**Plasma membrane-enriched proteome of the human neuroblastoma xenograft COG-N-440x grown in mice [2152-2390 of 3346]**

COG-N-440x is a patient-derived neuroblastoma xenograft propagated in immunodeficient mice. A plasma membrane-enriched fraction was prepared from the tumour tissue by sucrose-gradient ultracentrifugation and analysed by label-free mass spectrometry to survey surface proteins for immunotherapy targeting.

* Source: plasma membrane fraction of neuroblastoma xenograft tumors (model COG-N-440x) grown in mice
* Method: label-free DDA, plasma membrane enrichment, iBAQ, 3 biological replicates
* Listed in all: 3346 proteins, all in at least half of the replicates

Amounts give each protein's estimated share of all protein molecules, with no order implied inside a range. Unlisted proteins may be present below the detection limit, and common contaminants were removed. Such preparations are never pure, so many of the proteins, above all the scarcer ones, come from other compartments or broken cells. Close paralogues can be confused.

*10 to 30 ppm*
AAGAB [Q6PD74]: usual location: cytoplasm and cytosol; AAR2 [Q9Y312]; ACADM [P11310]: usual location: mitochondrion; ACAT1 [P24752]: usual location: mitochondrion; ACBD3 [Q9H3P7]: usual location: Golgi and mitochondrion; ACSL4 [O60488]: usual location: mitochondrion and peroxisome; ACTR10 [Q9NZ32]: usual location: cytoplasm and cytoskeleton; ADCY6 [O43306]: usual location: cell membrane and cell projection.
ADCY9 [O60503]: usual location: cell membrane; ADGRL3 [Q9HAR2]: usual location: cell membrane and postsynaptic cell membrane; ADK [P55263]: usual location: nucleus and cytoplasm; AGAP3 [Q96P47]: usual location: cytoplasm; AIDA [Q96BJ3]; ALG12 [Q9BV10]: usual location: endoplasmic reticulum; ALG2 [Q9H553]: usual location: endoplasmic reticulum; ALG3 [Q92685]: usual location: endoplasmic reticulum.
ARHGAP17 [Q68EM7]: usual location: membrane and cytoplasm; ARL10 [Q8N8L6]; ARMC10 [Q8N2F6]: usual location: endoplasmic reticulum and mitochondrion; ARPP19 [P56211]: usual location: cytoplasm; ASNS [P08243]; ASPSCR1 [Q9BZE9]: usual location: endomembrane system and endoplasmic reticulum; ATP9A [O75110]: usual location: early endosome membrane and recycling endosome membrane; ATXN2L [Q8WWM7]: usual location: membrane and cytoplasm.
B4GALNT1 [Q00973]: usual location: Golgi; B4GAT1 [O43505]: usual location: Golgi; BAG2 [O95816]; BAG5 [Q9UL15]; C18orf32 [Q8TCD1]: usual location: endoplasmic reticulum and lipid droplet; CADM3 [Q8N126]: usual location: cell membrane and cell junction; CAMK2B [Q13554]: usual location: cytoplasm and cytoskeleton; CARM1 [Q86X55]: usual location: nucleus and cytoplasm.
CBFB [Q13951]: usual location: nucleus; CCDC90B [Q9GZT6]: usual location: mitochondrion; CDH11 [P55287]: usual location: cell membrane; CDK5 [Q00535]: usual location: cytoplasm and nucleus; CDKN2AIPNL [Q96HQ2]; CDR2 [Q01850]; CDV3 [Q9UKY7]: usual location: cytoplasm; CEP43 [O95684]: usual location: cytoplasm and cytoskeleton.
CHD4 [Q14839]: usual location: nucleus and cytoplasm; CHMP7 [Q8WUX9]: usual location: cytoplasm and nucleus; CLCN5 [P51795]: usual location: Golgi and endosome membrane; CLN8 [Q9UBY8]: usual location: endoplasmic reticulum; CMPK1 [P30085]: usual location: nucleus and cytoplasm; CNOT9 [Q92600]: usual location: nucleus and cytoplasm; CNST [Q6PJW8]: usual location: cell membrane and Golgi; CORO1B [Q9BR76]: usual location: cytoplasm and cytoskeleton.
COX6C [P09669]: usual location: mitochondrion; CPSF6 [Q16630]: usual location: nucleus and nucleoplasm; CRKL [P46109]; CSNK1G3 [Q9Y6M4]: usual location: cytoplasm; CTNND2 [Q9UQB3]: usual location: nucleus and cell junction; DCUN1D3 [Q8IWE4]: usual location: cell membrane and cytoplasm; DDX19B [Q9UMR2]: usual location: cytoplasm and nucleus; DENR [O43583]: usual location: cytoplasm.
DES [P17661]: usual location: cytoplasm and myofibril; DHFR [P00374]: usual location: mitochondrion and cytoplasm; DHPS [P49366]; DIPK2A [Q8NDZ4]: usual location: cytoplasmic vesicle and copi-coated vesicle; DLAT [P10515]: usual location: mitochondrion; DLD [P09622]: usual location: mitochondrion and nucleus; DLST [P36957]: usual location: mitochondrion and nucleus; DNAJC11 [Q9NVH1]: usual location: mitochondrion.
DNAJC19 [Q96DA6]: usual location: mitochondrion; DNM1 [Q05193]: usual location: cell membrane and membrane; DOCK7 [Q96N67]: usual location: cell projection and axon; DRG1 [Q9Y295]: usual location: nucleus and cytoplasm; DUSP3 [P51452]: usual location: nucleus and cytoplasm; ECPAS [Q5VYK3]: usual location: endoplasmic reticulum and endosome; EEFSEC [P57772]: usual location: cytoplasm and nucleus; EIF2B1 [Q14232]: usual location: cytoplasm and cytosol.
EIF2B3 [Q9NR50]: usual location: cytoplasm and cytosol; EIF4G2 [P78344]; ELAVL1 [Q15717]: usual location: cytoplasm and nucleus; ELP2 [Q6IA86]: usual location: cytoplasm and nucleus; ELP3 [Q9H9T3]: usual location: cytoplasm and nucleus; EMG1 [Q92979]: usual location: nucleus and nucleolus; ENPP2 [Q13822]: usual location: secreted; ETFA [P13804]: usual location: mitochondrion.
EXOSC4 [Q9NPD3]: usual location: cytoplasm and nucleus; EXOSC7 [Q15024]: usual location: nucleus and nucleolus; FAF1 [Q9UNN5]: usual location: nucleus; FAM98B [Q52LJ0]: usual location: nucleus and cytoplasm; FSD1 [Q9BTV5]: usual location: cytoplasm and cytoskeleton; GABRB3 [P28472]: usual location: postsynaptic cell membrane and cell membrane; GBF1 [Q92538]: usual location: Golgi and endoplasmic reticulum; GCDH [Q92947]: usual location: mitochondrion.
GDPD1 [Q8N9F7]: usual location: cytoplasm and membrane; GEMIN7 [Q9H840]: usual location: nucleus and nucleoplasm; GFRA3 [O60609]: usual location: cell membrane; GLUD1/GLUD2 [P00367]: usual location: mitochondrion and endoplasmic reticulum; GPN1 [Q9HCN4]: usual location: cytoplasm and nucleus; GRAMD4 [Q6IC98]: usual location: mitochondrion and endoplasmic reticulum; GSPT2 [Q8IYD1]: usual location: cytoplasm; GTF2E2 [P29084]: usual location: nucleus.
HAUS2 [Q9NVX0]: usual location: cytoplasm and cytoskeleton; HDLBP [Q00341]: usual location: cytoplasm and nucleus; HOOK3 [Q86VS8]: usual location: cytoplasm and cytoskeleton; IGF2BP3 [O00425]: usual location: nucleus and cytoplasm; IKBIP [Q70UQ0]: usual location: endoplasmic reticulum; IMPA1 [P29218]: usual location: cytoplasm; ISLR2 [Q6UXK2]: usual location: cell membrane; ITGA2 [P17301]: usual location: membrane.
JAG2 [Q9Y219]: usual location: membrane; KCTD12 [Q96CX2]: usual location: presynaptic cell membrane and postsynaptic cell membrane; KIF11 [P52732]: usual location: cytoplasm and cytoskeleton; LGALS8 [O00214]: usual location: cytoplasmic vesicle and cytoplasm; LIX1L [Q8IVB5]; LMNB2 [Q03252]: usual location: nucleus; LONP1 [P36776]: usual location: mitochondrion; LUC7L3 [O95232]: usual location: nucleus.
LZTFL1 [Q9NQ48]: usual location: cytoplasm; MAN1B1 [Q9UKM7]: usual location: endoplasmic reticulum; MAP2K6 [P52564]: usual location: nucleus and cytoplasm; MAPK1 [P28482]: usual location: cytoplasm and cytoskeleton; MARCHF11 [A6NNE9]: usual location: cytoplasmic vesicle membrane; MMP14 [P50281]: usual location: cell membrane and melanosome; MOB3A [Q96BX8]; MRC2 [Q9UBG0]: usual location: membrane.
MRPL1 [Q9BYD6]: usual location: mitochondrion; MRPL2 [Q5T653]: usual location: mitochondrion; MRPL46 [Q9H2W6]: usual location: mitochondrion; MRPS17 [Q9Y2R5]: usual location: mitochondrion; MSH6 [P52701]: usual location: nucleus and chromosome; MTFR1L [Q9H019]: usual location: mitochondrion; MYH14 [Q7Z406]; NAT1 [P18440]: usual location: cytoplasm.
NCAPH [Q15003]: usual location: nucleus and cytoplasm; NDUFAB1 [O14561]: usual location: mitochondrion; NELFCD [Q8IXH7]: usual location: nucleus; NIPA1 [Q7RTP0]: usual location: cell membrane and early endosome; NUBP1 [P53384]: usual location: cytoplasm and nucleus; NUP160 [Q12769]: usual location: nucleus and nuclear pore complex; NUP205 [Q92621]: usual location: nucleus and nuclear pore complex; NUP88 [Q99567]: usual location: nucleus and nuclear pore complex.
NXN [Q6DKJ4]: usual location: cytoplasm and cytosol; OGFOD3 [Q6PK18]: usual location: membrane; OTUD6B [Q8N6M0]; PAPSS1 [O43252]; PBDC1 [Q9BVG4]; PBK [Q96KB5]; PCBP4 [P57723]: usual location: cytoplasm; PDCL3 [Q9H2J4]: usual location: cytoplasm and perinuclear region.
PDHA1 [P08559]: usual location: mitochondrion; PDIA5 [Q14554]: usual location: endoplasmic reticulum; PDXP [Q96GD0]: usual location: cytoplasm and cytosol; PEX14 [O75381]: usual location: peroxisome; PEX19 [P40855]: usual location: cytoplasm and peroxisome; PGAP4 [Q9BRR3]: usual location: Golgi; PGM1 [P36871]: usual location: cytoplasm; PGM3 [O95394].
PGP [A6NDG6]; PLAA [Q9Y263]: usual location: nucleus and cytoplasm; PLOD2 [O00469]: usual location: rough endoplasmic reticulum membrane; PLPP6 [Q8IY26]: usual location: endoplasmic reticulum and nucleus; PNKD [Q8N490]: usual location: cell membrane and mitochondrion; PNPLA6 [Q8IY17]: usual location: endoplasmic reticulum; POGLUT1 [Q8NBL1]: usual location: endoplasmic reticulum; POLR2C [P19387]: usual location: nucleus.
PPIL1 [Q9Y3C6]: usual location: nucleus; PPM1A [P35813]: usual location: nucleus and cytoplasm; PPP1CA [P62136]: usual location: cytoplasm and nucleus; PPP1R2B/PPP1R2 [Q6NXS1]; PRKAA1 [Q13131]: usual location: cytoplasm and nucleus; PSEN2 [P49810]: usual location: endoplasmic reticulum and Golgi; PTDSS1 [P48651]: usual location: endoplasmic reticulum; PUS7 [Q96PZ0]: usual location: nucleus.
PYCR2 [Q96C36]: usual location: cytoplasm and mitochondrion; QTRT1 [Q9BXR0]: usual location: cytoplasm and mitochondrion; RAB12 [Q6IQ22]: usual location: recycling endosome membrane and lysosome; RAB23 [Q9ULC3]: usual location: cell membrane and cytoplasm; RAB9A [P51151]: usual location: cell membrane and endoplasmic reticulum; RABEP1 [Q15276]: usual location: cytoplasm and early endosome; RAD23A [P54725]: usual location: nucleus; RAD50 [Q92878]: usual location: nucleus and chromosome.
RAF1 [P04049]: usual location: cytoplasm and cell membrane; RCC1 [P18754]: usual location: nucleus and chromosome; RGMA [Q96B86]: usual location: cell membrane; RINT1 [Q6NUQ1]: usual location: cytoplasm and endoplasmic reticulum; RMC1 [Q96DM3]: usual location: lysosome and late endosome membrane; RNF170 [Q96K19]: usual location: endoplasmic reticulum; RNPS1 [Q15287]: usual location: nucleus and cytoplasm; RSL1D1 [O76021]: usual location: nucleus and nucleolus.
SAAL1 [Q96ER3]: usual location: nucleus; SAFB [Q15424]: usual location: nucleus; SCFD2 [Q8WU76]; SEC24C [P53992]: usual location: cytoplasmic vesicle and copii-coated vesicle membrane; SEPTIN3 [Q9UH03]: usual location: cytoplasm and cytoskeleton; SEZ6 [Q53EL9]: usual location: cell membrane; SF1 [Q15637]: usual location: nucleus; SFXN3 [Q9BWM7]: usual location: mitochondrion.
SHMT2 [P34897]: usual location: mitochondrion and cytoplasm; SLC12A9 [Q9BXP2]: usual location: cell membrane and lysosome; SLC16A2 [P36021]: usual location: cell membrane and apical cell membrane; SLC16A3 [O15427]: usual location: cell membrane and basolateral cell membrane; SLC20A2 [Q08357]: usual location: cell membrane and apical cell membrane; SLC25A12 [O75746]: usual location: mitochondrion; SLC25A22 [Q9H936]: usual location: mitochondrion; SLC37A4 [O43826]: usual location: endoplasmic reticulum.
SLC7A14 [Q8TBB6]: usual location: lysosome; SMAD4 [Q13485]: usual location: cytoplasm and nucleus; SMARCA4 [P51532]: usual location: nucleus; SMARCA5 [O60264]: usual location: nucleus and chromosome; SMC1A [Q14683]: usual location: nucleus and chromosome; SNAP91 [O60641]: usual location: cell membrane and membrane; SNRPB2 [P08579]: usual location: nucleus; SNTB2 [Q13425]: usual location: membrane and cytoplasmic vesicle.
SOAT1 [P35610]: usual location: endoplasmic reticulum; SPAG9 [O60271]: usual location: cytoplasm and perinuclear region; SPAST [Q9UBP0]: usual location: membrane and endoplasmic reticulum; SPRY4 [Q9C004]: usual location: cytoplasm and cell projection; STAU1 [O95793]: usual location: cytoplasm and rough endoplasmic reticulum; STK11IP [Q8N1F8]: usual location: cytoplasm; SYN2 [Q92777]: usual location: synapse; TBC1D5 [Q92609]: usual location: endosome membrane and cytoplasmic vesicle.
TCEA1 [P23193]: usual location: nucleus; TENM4 [Q6N022]: usual location: cell membrane and cell projection; TFAM [Q00059]: usual location: mitochondrion; TMEM181 [Q9P2C4]: usual location: membrane; TMEM245 [Q9H330]: usual location: membrane; TMOD3 [Q9NYL9]: usual location: cytoplasm and cytoskeleton; TMX2 [Q9Y320]: usual location: endoplasmic reticulum and mitochondrion; TNPO3 [Q9Y5L0]: usual location: nucleus and cytoplasm.
TOMM34 [Q15785]: usual location: cytoplasm and mitochondrion; TOP2B [Q02880]: usual location: nucleus and nucleolus; TPP2 [P29144]: usual location: cytoplasm and nucleus; TSPAN2 [O60636]: usual location: membrane; TWF1 [Q12792]: usual location: cytoplasm and cytoskeleton; TYMS [P04818]: usual location: nucleus and cytoplasm; UBE2J1 [Q9Y385]: usual location: endoplasmic reticulum; UBE2R2 [Q712K3].
USP48 [Q86UV5]: usual location: cytoplasm and nucleus; UXS1 [Q8NBZ7]: usual location: Golgi; VLDLR [P98155]: usual location: cell membrane and membrane; VPS16 [Q9H269]: usual location: late endosome membrane and lysosome; VPS4A [Q9UN37]: usual location: late endosome membrane and midbody; VPS51 [Q9UID3]: usual location: Golgi and recycling endosome; XPOT [O43592]: usual location: nucleus and cytoplasm.